# ATP2B2, Calcium-transporting ATPase in Canis lupus

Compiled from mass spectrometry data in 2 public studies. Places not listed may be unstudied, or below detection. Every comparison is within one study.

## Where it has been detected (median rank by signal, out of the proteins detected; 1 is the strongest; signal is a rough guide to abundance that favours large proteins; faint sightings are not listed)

• endothelial colony-forming cells: #4300 of 7200 (1 study)

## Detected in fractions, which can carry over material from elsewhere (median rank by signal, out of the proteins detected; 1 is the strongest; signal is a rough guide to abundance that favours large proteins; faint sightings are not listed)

• cerebrospinal fluid, extracellular vesicles: #370 of 1300 (1 study)

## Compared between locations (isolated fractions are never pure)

• SEC fraction 3 (EV-enriched) vs intact CSF, in pooled cerebrospinal fluid from dogs: 110× higher (n=3)
• SEC fraction 3 vs SEC fraction 4, in pooled cerebrospinal fluid from dogs: 12× higher (n=3)